# Os05g0129100 – Os05g0129100 protein in Oryza sativa [A0A0P0WHN0]

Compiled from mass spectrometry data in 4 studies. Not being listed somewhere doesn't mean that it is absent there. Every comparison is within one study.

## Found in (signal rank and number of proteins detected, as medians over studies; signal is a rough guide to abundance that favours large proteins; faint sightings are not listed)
seedling [no. 1200 of 4200 (1 study)]
shoot (Oryza sativa with Rhizoctonia solani) [no. 1900 of 4300 (1 study)]
shoot [no. 2300 of 4300 (1 study)]
leaf [no. 3300 of 8200 (2 studies, 1600 to 4900)]